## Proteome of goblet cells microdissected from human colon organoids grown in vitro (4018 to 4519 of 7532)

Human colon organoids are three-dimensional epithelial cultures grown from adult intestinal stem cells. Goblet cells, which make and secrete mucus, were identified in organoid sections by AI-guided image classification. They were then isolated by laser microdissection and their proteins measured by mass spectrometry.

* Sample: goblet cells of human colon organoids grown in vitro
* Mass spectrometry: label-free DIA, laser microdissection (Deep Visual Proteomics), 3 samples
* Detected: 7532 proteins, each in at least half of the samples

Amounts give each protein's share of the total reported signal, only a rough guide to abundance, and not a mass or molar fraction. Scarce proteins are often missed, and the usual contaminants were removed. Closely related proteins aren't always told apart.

VPS11: 24 ppm; CNN1: 24 ppm; THOC6: 24 ppm; SLU7: 24 ppm; TIMM29: 24 ppm; MUC12: 24 ppm; SMAD4: 24 ppm; DOCK1: 24 ppm; EIF1B: 24 ppm; IRF9: 24 ppm; NECTIN3: 24 ppm; GPRC5C: 24 ppm; RFT1: 24 ppm; SMN1: 24 ppm; OSBPL10: 24 ppm; APIP: 24 ppm; STK38L: 24 ppm; MAP7D2: 24 ppm; CDC26: 24 ppm; HLA-DPB1: 24 ppm, detected in 2 of 3.
POGLUT1: 24 ppm; AHNAK2: 24 ppm; SBNO1: 24 ppm; INTS13: 24 ppm; STK25: 24 ppm; MSRA: 24 ppm; KANK1: 24 ppm; RREB1: 24 ppm; IL33: 24 ppm; SRFBP1: 24 ppm; ISCA2: 24 ppm; ATE1: 24 ppm; AKAP13: 24 ppm; ELP4: 24 ppm; ABCB6: 23 ppm; GPR162: 23 ppm; MFN2: 23 ppm; SNX17: 23 ppm; ATR: 23 ppm; IGSF8: 23 ppm.
CNTLN: 23 ppm; CRACR2A: 23 ppm; ARHGEF11: 23 ppm; WARS2: 23 ppm; POLR2J: 23 ppm; NSMAF: 23 ppm; IRS2: 23 ppm; PPP1R13B: 23 ppm; CFAP298: 23 ppm; PPIL2: 23 ppm; METTL1: 23 ppm; DPYSL3: 23 ppm; OAS1: 23 ppm; CCNB1: 23 ppm; MAP3K20: 23 ppm; CENPV: 23 ppm; WDR81: 23 ppm; ELOA: 23 ppm; HECTD1: 23 ppm; ELF1: 23 ppm.
RPP40: 23 ppm; CDC42BPG: 23 ppm; LRCH1: 23 ppm; ADGB: 23 ppm, detected in 2 of 3; ITGA7: 23 ppm; TRMT5: 23 ppm; CNNM2: 23 ppm; EMC6: 23 ppm; EPHA2: 23 ppm; DCTN6: 23 ppm; RSL24D1: 23 ppm; METTL15: 23 ppm; ARHGEF40: 23 ppm; FAM169A: 23 ppm; NRM: 23 ppm; PXMP2: 23 ppm; UXT: 23 ppm; DDX28: 23 ppm; ELP2: 23 ppm; MAN1A2: 23 ppm.
LMF2: 23 ppm; RAB39A: 23 ppm, detected in 2 of 3; AUP1: 23 ppm; CCDC88C: 23 ppm; SF3B5: 23 ppm; CEP131: 23 ppm; SLC35A4: 23 ppm; SUGP2: 23 ppm; PRSS8: 23 ppm; RIPK1: 23 ppm; EIF1AD: 23 ppm; NOL10: 23 ppm; B3GNT6: 23 ppm; LTBP4: 23 ppm, detected in 2 of 3; ENOPH1: 23 ppm; APLP2: 23 ppm; BRD2: 23 ppm; INTS2: 23 ppm; MTARC2: 23 ppm; KALRN: 23 ppm.
SNF8: 23 ppm; TRMT6: 23 ppm; VMA12: 23 ppm; TTYH3: 23 ppm; NF2: 23 ppm; ENTPD1: 23 ppm, detected in 2 of 3; GULP1: 23 ppm; NOC3L: 23 ppm; SRCIN1: 23 ppm; STX3: 23 ppm; IFT122: 23 ppm; CD109: 23 ppm; MAN2C1: 23 ppm; ATP5MJ: 23 ppm; REEP6: 23 ppm; VPS45: 23 ppm; TOX4: 23 ppm; SLMAP: 23 ppm; RNASEH2A: 23 ppm; FERMT3: 23 ppm.
ADH6: 23 ppm; NMRAL1: 23 ppm; MED11: 23 ppm; GLB1L2: 23 ppm; MARVELD2: 23 ppm; SLX9: 23 ppm; MGAT4B: 23 ppm; SHOC2: 23 ppm; TK1: 23 ppm; POLA2: 23 ppm; STRN3: 23 ppm; PPP1R11: 23 ppm; UFSP2: 23 ppm; PRRC2B: 23 ppm; DOHH: 23 ppm; CLP1: 23 ppm; MON2: 23 ppm; FCGRT: 22 ppm; RBFA: 22 ppm; APOD: 22 ppm.
BLOC1S4: 22 ppm; ALAD: 22 ppm; RNF31: 22 ppm; TMEM41A: 22 ppm; SORBS1: 22 ppm; LDAF1: 22 ppm; GID8: 22 ppm; SPTBN2: 22 ppm; PRAG1: 22 ppm; RAB8B: 22 ppm; DOCK6: 22 ppm; QSOX2: 22 ppm; DHX38: 22 ppm; FANCG: 22 ppm; EPHB4: 22 ppm; CIP2A: 22 ppm; TANK: 22 ppm; THG1L: 22 ppm; VPS37A: 22 ppm; TMBIM6: 22 ppm.
TRAPPC2L: 22 ppm; MICU1: 22 ppm; MFSD10: 22 ppm; ANTXR2: 22 ppm; MBLAC2: 22 ppm; COL4A2: 22 ppm; LLPH: 22 ppm; BICDL2: 22 ppm; GNAO1: 22 ppm; DCAF1: 22 ppm; NFIA: 22 ppm; COMTD1: 22 ppm; CCDC150: 22 ppm; REL: 22 ppm; FASTKD2: 22 ppm; EPS8L1: 22 ppm; SETD1B: 22 ppm; FAM234A: 22 ppm; VAMP7: 22 ppm; SMIM20: 22 ppm.
FGF2: 22 ppm; CMTM6: 22 ppm; NFATC2IP: 22 ppm; AKT1S1: 22 ppm; ARHGAP35: 22 ppm; UBE4B: 22 ppm; MAFF: 22 ppm; LEO1: 22 ppm; ADGRG6: 22 ppm; ARAF: 22 ppm; NCBP3: 22 ppm; COIL: 22 ppm; GNAI1: 22 ppm; FUNDC2: 22 ppm; PDLIM2: 22 ppm; LIMK2: 22 ppm; FAM32A: 22 ppm; FECH: 22 ppm; ASMTL: 22 ppm; CST1: 22 ppm.
PPP2R1B: 22 ppm; BLOC1S1: 22 ppm; LDLR: 22 ppm; RBM34: 22 ppm; PPRC1: 22 ppm; JUND: 22 ppm; PNISR: 22 ppm; ARIH1: 22 ppm; SYNJ2: 22 ppm; STK38: 22 ppm; MAK16: 22 ppm; USP6NL: 22 ppm; TMEM179B: 22 ppm; SLC27A3: 22 ppm; GAS6: 22 ppm; LYRM4: 22 ppm; NFYC: 22 ppm; PDP2: 22 ppm; C2orf72: 22 ppm; WDHD1: 22 ppm.
RWDD4: 22 ppm; GOLGA1: 22 ppm; AGPAT3: 22 ppm; MIEN1: 22 ppm; SIL1: 22 ppm; EXOC6B: 22 ppm; CPE: 22 ppm; HMGN2: 22 ppm; BABAM1: 22 ppm; TMX4: 22 ppm; SHH: 22 ppm; GATD1: 22 ppm; BOD1L1: 22 ppm; LMAN2L: 22 ppm; ARHGAP5: 22 ppm; CLSTN1: 22 ppm; NDUFA11: 22 ppm; BORCS6: 22 ppm; TBC1D10A: 22 ppm; ANO6: 22 ppm.
NEDD1: 22 ppm; HDAC2: 22 ppm; MRTFB: 22 ppm; BIN3: 22 ppm; FA2H: 22 ppm; SUOX: 22 ppm; RCOR3: 22 ppm; GLB1: 22 ppm; OARD1: 22 ppm; MED24: 22 ppm; NQO2: 22 ppm; COL12A1: 22 ppm; FRK: 22 ppm; LRWD1: 22 ppm; ERC1: 22 ppm; POLR1E: 22 ppm; POFUT1: 22 ppm; OXSM: 22 ppm; VIPAS39: 22 ppm; MMP15: 22 ppm.
FEZ2: 22 ppm; UNK: 22 ppm; NCKIPSD: 22 ppm; PRIM2: 22 ppm; TMC4: 22 ppm; NKIRAS2: 22 ppm; HABP4: 21 ppm; RAC2: 21 ppm; GEMIN4: 21 ppm; PNPLA6: 21 ppm; SEPSECS: 21 ppm; MIOS: 21 ppm; SCOC: 21 ppm; POP7: 21 ppm; HNF1A: 21 ppm; MTA1: 21 ppm; PSME4: 21 ppm; CYFIP2: 21 ppm; CRYZL1: 21 ppm; MAN1B1: 21 ppm.
CAMK1D: 21 ppm; TRADD: 21 ppm; UCK2: 21 ppm; ANKMY2: 21 ppm; SPRYD3: 21 ppm; CST4: 21 ppm; SNRNP27: 21 ppm; PDLIM4: 21 ppm; EXOC6: 21 ppm; CAPN9: 21 ppm; ISY1: 21 ppm; POGLUT3: 21 ppm; RABEP1: 21 ppm; NOC4L: 21 ppm; SYTL2: 21 ppm; GTPBP10: 21 ppm; MINPP1: 21 ppm; AATF: 21 ppm; PANK4: 21 ppm; ARFGEF3: 21 ppm.
RMC1: 21 ppm; CDC42EP5: 21 ppm; CLIC3: 21 ppm; USP48: 21 ppm; OSBPL3: 21 ppm; ZDHHC13: 21 ppm; TATDN1: 21 ppm; SIRPA: 21 ppm, detected in 2 of 3; FTO: 21 ppm; TMPRSS2: 21 ppm; MKKS: 21 ppm; CPNE2: 21 ppm; COMMD5: 21 ppm; PRSS23: 21 ppm; MICALL2: 21 ppm; SMYD5: 21 ppm; NDC1: 21 ppm; PEX6: 21 ppm; STX5: 21 ppm; OTUD6B: 21 ppm.
METTL17: 21 ppm; MGAT5: 21 ppm; CEP170B: 21 ppm; ITSN2: 21 ppm; STXBP5: 21 ppm; KIF1B: 21 ppm; QRICH1: 21 ppm; UBE2G1: 21 ppm; TNIP1: 21 ppm; CD74: 21 ppm, detected in 2 of 3; JPH1: 21 ppm; DYSF: 21 ppm; STAT5B: 21 ppm; MRPS14: 21 ppm; PTPRA: 21 ppm; KHK: 21 ppm; HSCB: 21 ppm; RNF128: 21 ppm; TRIM47: 21 ppm; ARHGAP32: 21 ppm.
LMF1: 21 ppm; WDR26: 21 ppm; FMNL1: 21 ppm; UBE2C: 21 ppm; TMT1A: 21 ppm; RBM6: 21 ppm; DHRS3: 21 ppm; LGALS9C: 21 ppm; XRN1: 21 ppm; ARL5B: 21 ppm; BUD13: 21 ppm; MTCL1: 21 ppm; HDAC3: 21 ppm; UBE2T: 21 ppm; ATP1A2: 21 ppm; MLPH: 21 ppm; CDK5RAP2: 21 ppm; CUSTOS: 21 ppm; STING1: 21 ppm; YIPF6: 21 ppm.
DTX3L: 21 ppm; MFF: 21 ppm; MYLK: 21 ppm; BECN1: 21 ppm; MDP1: 21 ppm; CASP7: 21 ppm; PAK1IP1: 21 ppm; THNSL1: 21 ppm; UTP4: 21 ppm; BCR: 21 ppm; CIAO3: 21 ppm; TMEM70: 21 ppm; EHBP1L1: 21 ppm; NFKBIB: 21 ppm; POLR2I: 21 ppm; SLC26A6: 21 ppm; RPRD2: 21 ppm; MRPL55: 21 ppm; HIF1AN: 21 ppm; TRAFD1: 21 ppm.
MCMBP: 21 ppm; TTC4: 21 ppm; GBP2: 21 ppm; NOP10: 21 ppm; CBLL1: 21 ppm; AKAP8L: 21 ppm; PPP1R9B: 21 ppm; GGCX: 21 ppm; TAB1: 21 ppm; BLVRA: 21 ppm; ALG13: 21 ppm; INTS7: 21 ppm; EFNA1: 21 ppm; LACTB2: 21 ppm; EIF4E2: 21 ppm; INTS5: 21 ppm; TRABD: 21 ppm; TOE1: 21 ppm; C1GALT1: 21 ppm; LIMCH1: 21 ppm.
HINT3: 20 ppm; GNL3L: 20 ppm; NSMCE2: 20 ppm; PHF2: 20 ppm; ZNF22: 20 ppm; PHLDB1: 20 ppm; C1S: 20 ppm; RRM2B: 20 ppm; DEF6: 20 ppm; RPUSD3: 20 ppm; RRP15: 20 ppm; EVI5L: 20 ppm; ATP2B3: 20 ppm; BLOC1S5: 20 ppm; CASP8: 20 ppm; RYR3: 20 ppm; AGO1: 20 ppm; DUS3L: 20 ppm; NUDT12: 20 ppm; CA13: 20 ppm.
HSD17B2: 20 ppm; SEC14L2: 20 ppm; CDC42EP4: 20 ppm; BCL2L15: 20 ppm; GABPA: 20 ppm; ZFYVE16: 20 ppm; NOL9: 20 ppm; ARAP1: 20 ppm; CDC42EP2: 20 ppm; PIGO: 20 ppm; ACTR10: 20 ppm; MKRN2: 20 ppm; ASAP2: 20 ppm; METTL13: 20 ppm; SMTN: 20 ppm; UBR7: 20 ppm; RABAC1: 20 ppm; NTMT1: 20 ppm; B4GALT4: 20 ppm; ARHGDIB: 20 ppm.
PLD1: 20 ppm; TMEM263: 20 ppm; PCTP: 20 ppm; RPS6KA4: 20 ppm; SIPA1L3: 20 ppm; EIF2D: 20 ppm; COQ4: 20 ppm; TRIO: 20 ppm; NUBP2: 20 ppm; UBR3: 20 ppm; BCL2L14: 20 ppm; MLYCD: 20 ppm; GLDC: 20 ppm; NES: 20 ppm; RAD18: 20 ppm; ANAPC7: 20 ppm; AGPAT1: 20 ppm; LONP2: 20 ppm; DDX49: 20 ppm; RXRB: 20 ppm.
CA4: 20 ppm, detected in 2 of 3; KDSR: 20 ppm; FSIP2: 20 ppm; APAF1: 20 ppm; ITGA5: 20 ppm; NSUN5: 20 ppm; CLCN3: 20 ppm; RAB43: 20 ppm; INPP1: 20 ppm; ABCB8: 20 ppm; POLD3: 20 ppm; ANK2: 20 ppm; ZFPM1: 20 ppm; CP: 20 ppm; TIMMDC1: 20 ppm; RPF1: 20 ppm; ENPP3: 20 ppm; TELO2: 20 ppm; DCK: 20 ppm; PCSK5: 20 ppm.
FPGT: 20 ppm; HIP1: 20 ppm; C1orf122: 20 ppm; IL18: 20 ppm; RSF1: 20 ppm; TESC: 20 ppm; DHODH: 20 ppm; CCDC68: 20 ppm; SDE2: 20 ppm; UBAC1: 20 ppm; SHARPIN: 20 ppm; SCAF1: 20 ppm; LGALSL: 20 ppm; EHMT1: 20 ppm; ANKRD17: 20 ppm; CDK12: 20 ppm; GMIP: 20 ppm; SMYD3: 20 ppm; WDR70: 20 ppm; OGFOD3: 20 ppm.
ISYNA1: 20 ppm; LMTK2: 20 ppm.